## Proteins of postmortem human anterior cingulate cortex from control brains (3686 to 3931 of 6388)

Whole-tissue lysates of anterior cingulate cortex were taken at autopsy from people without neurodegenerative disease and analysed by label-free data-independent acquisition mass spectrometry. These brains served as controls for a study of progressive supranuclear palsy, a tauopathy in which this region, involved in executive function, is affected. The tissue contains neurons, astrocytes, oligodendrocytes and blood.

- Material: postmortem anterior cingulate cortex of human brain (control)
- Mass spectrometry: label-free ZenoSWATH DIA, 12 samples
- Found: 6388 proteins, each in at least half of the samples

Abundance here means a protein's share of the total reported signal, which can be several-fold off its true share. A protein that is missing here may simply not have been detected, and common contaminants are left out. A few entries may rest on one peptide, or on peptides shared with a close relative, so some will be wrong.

- SPATA2; 20 ppm
- RANBP2; 20 ppm
- PLPP1; 20 ppm
- RUFY2; 20 ppm
- USP24; 20 ppm
- MGRN1; 20 ppm
- FUCA1; 20 ppm
- MRPS9; 20 ppm
- RNF126; 20 ppm
- TBC1D4; 20 ppm
- ACBD6; 20 ppm
- RPL34; 20 ppm
- CIAO1; 20 ppm
- KIAA1671; 20 ppm
- MTIF2; 20 ppm
- SLC7A10; 20 ppm
- SWAP70; 20 ppm
- PHKA1; 20 ppm
- ATRN; 20 ppm
- GOLM2; 20 ppm
- EIF2A; 20 ppm
- OSTC; 20 ppm
- LAMB1; 20 ppm
- CLMN; 20 ppm
- PLEKHA2; 20 ppm
- PTPN1; 20 ppm
- SPECC1; 20 ppm
- ARL10; 20 ppm
- TRAPPC11; 20 ppm
- ZFYVE1; 20 ppm
- RPS6KA5; 20 ppm
- SNRPE; 20 ppm
- CD163; 20 ppm
- CERS6; 20 ppm
- SAA1; 20 ppm
- OGFRL1; 20 ppm
- OSBPL10; 20 ppm
- NLGN4X; 20 ppm
- PPP1R3F; 20 ppm
- BTBD8; 20 ppm
- TEX2; 20 ppm
- PPP2R2C; 20 ppm
- MX1; 20 ppm
- MYOF; 20 ppm
- NOS1; 20 ppm
- NCBP1; 20 ppm
- NFIX; 20 ppm
- TCAF1; 20 ppm
- RASGRF1; 19 ppm
- GPC5; 19 ppm
- TNKS1BP1; 19 ppm
- MATN2; 19 ppm
- NPTX2; 19 ppm
- QTRT1; 19 ppm
- ALPL; 19 ppm
- MRPL4; 19 ppm
- TMEM214; 19 ppm
- KLK6; 19 ppm
- CDK14; 19 ppm
- ABCA2; 19 ppm
- GRIP1; 19 ppm
- GYS2; 19 ppm
- OTUD7B; 19 ppm
- RIPOR1; 19 ppm
- GSKIP; 19 ppm
- SEC61B; 19 ppm
- WDR20; 19 ppm
- AKT1; 19 ppm
- BAIAP3; 19 ppm
- ABCB1; 19 ppm
- SCLY; 19 ppm
- PGGT1B; 19 ppm
- PDLIM7; 19 ppm
- NDUFAF6; 19 ppm
- OCIAD2; 19 ppm
- LMF2; 19 ppm
- NACA; 19 ppm
- ELP4; 19 ppm
- MRPS34; 19 ppm
- MVB12B; 19 ppm
- RBMXL1; 19 ppm
- BTN3A3; 19 ppm
- GTPBP1; 19 ppm
- PANK2; 19 ppm
- SPAST; 19 ppm
- MOCS2; 19 ppm
- CALU; 19 ppm
- TIMM23; 19 ppm
- DECR2; 19 ppm
- NTNG2; 19 ppm
- CHCHD6; 19 ppm
- UBXN2B; 19 ppm
- SCN1A; 19 ppm
- NAA35; 19 ppm
- VGF; 19 ppm
- GEMIN5; 19 ppm
- MERTK; 19 ppm
- FA2H; 19 ppm
- NUDCD1; 19 ppm
- PCDH10; 19 ppm
- EI24; 19 ppm
- THOC3; 19 ppm
- RUFY1; 19 ppm
- AAMDC; 19 ppm
- EFNB3; 19 ppm
- SLC7A11; 19 ppm
- SUPV3L1; 19 ppm
- DRAP1; 19 ppm
- MIEF1; 19 ppm
- ANKH; 19 ppm
- CHRM1; 19 ppm
- NECAP2; 19 ppm
- CC2D1B; 19 ppm
- SLC39A6; 19 ppm
- ENPP4; 19 ppm
- CELF1; 19 ppm
- TM2D3; 19 ppm
- TDRKH; 19 ppm
- TSC1; 19 ppm
- COQ10A; 19 ppm
- VKORC1; 19 ppm
- KCNA1; 19 ppm
- ARHGAP23; 19 ppm
- PECAM1; 19 ppm
- ADSL; 19 ppm
- DSP; 19 ppm
- RBKS; 19 ppm
- PTDSS1; 19 ppm
- DOCK1; 19 ppm
- TTC5; 19 ppm
- CLYBL; 19 ppm
- MRPS5; 19 ppm
- MINDY1; 19 ppm
- NBAS; 19 ppm
- PRKAB1; 19 ppm
- PDP1; 19 ppm
- RTN4R; 19 ppm
- DNAJC30; 19 ppm
- UBR3; 19 ppm
- GIMAP4; 19 ppm
- RPL37A; 18 ppm
- TUBGCP2; 18 ppm
- APOA4; 18 ppm
- SETD3; 18 ppm
- CSNK1E; 18 ppm
- GGPS1; 18 ppm
- TBC1D23; 18 ppm
- ACE; 18 ppm
- TYMP; 18 ppm
- KCNJ4; 18 ppm
- S100A13; 18 ppm
- CDC42EP1; 18 ppm
- RABIF; 18 ppm
- SNX15; 18 ppm
- PREX1; 18 ppm
- BTN2A1; 18 ppm
- MYO1E; 18 ppm
- CA14; 18 ppm
- SLMAP; 18 ppm
- RPS6KB1; 18 ppm
- CA3; 18 ppm
- METAP1; 18 ppm
- MMAA; 18 ppm
- IGKV3D-20; 18 ppm
- IKBKE; 18 ppm
- USP4; 18 ppm
- TMED8; 18 ppm
- APCS; 18 ppm
- SMYD5; 18 ppm
- ACAP2; 18 ppm
- LMTK3; 18 ppm
- POLR1C; 18 ppm
- SERPINC1; 18 ppm
- HMGCL; 18 ppm
- GAN; 18 ppm
- TENM3; 18 ppm
- COPG2; 18 ppm
- GRAMD2B; 18 ppm
- ANK1; 18 ppm
- CLSTN3; 18 ppm
- CLVS1; 18 ppm
- MEAK7; 18 ppm
- ELMOD1; 18 ppm
- ZZEF1; 18 ppm
- PCSK2; 18 ppm
- RAP2C; 18 ppm
- SGCD; 18 ppm
- SMC3; 18 ppm
- PCNA; 18 ppm
- HLA-C; 18 ppm
- CFAP20; 18 ppm
- LEMD2; 18 ppm
- KLHL22; 18 ppm
- PBDC1; 18 ppm
- ALDH16A1; 18 ppm
- SPOCK1; 18 ppm
- MACROD2; 18 ppm
- BLOC1S2; 18 ppm
- SLC25A44; 18 ppm
- GRIK2; 18 ppm
- RWDD1; 18 ppm
- RANBP9; 18 ppm
- SCRN3; 18 ppm
- SLC25A40; 18 ppm
- LRRTM1; 18 ppm
- SARM1; 18 ppm
- UQCRB; 18 ppm
- LSS; 18 ppm
- RP2; 18 ppm
- TMED4; 18 ppm
- PUM1; 18 ppm
- AGO3; 18 ppm
- CNBP; 18 ppm
- RNF25; 18 ppm
- CACNB3; 18 ppm
- BCL2L1; 18 ppm
- SNRPA1; 18 ppm
- RABL3; 18 ppm
- PPIP5K1; 18 ppm
- LAMTOR2; 18 ppm
- ANKRD13D; 18 ppm
- ISLR2; 18 ppm
- SMC1A; 18 ppm
- FOLH1; 18 ppm
- C4BPA; 18 ppm
- SLC9A7; 18 ppm
- PRKG1; 18 ppm
- SLC8A3; 18 ppm
- USE1; 18 ppm
- CCDC177; 18 ppm
- MRI1; 18 ppm
- C1S; 18 ppm
- LPGAT1; 17 ppm
- SSR3; 17 ppm
- HK3; 17 ppm
- FRY; 17 ppm
- LYZ; 17 ppm
- COX15; 17 ppm
- CLTB; 17 ppm
- TTYH2; 17 ppm
- UQCRH; 17 ppm
- PIGK; 17 ppm
- PLSCR3; 17 ppm
- SMCR8; 17 ppm
- DHCR24; 17 ppm
- TRAPPC8; 17 ppm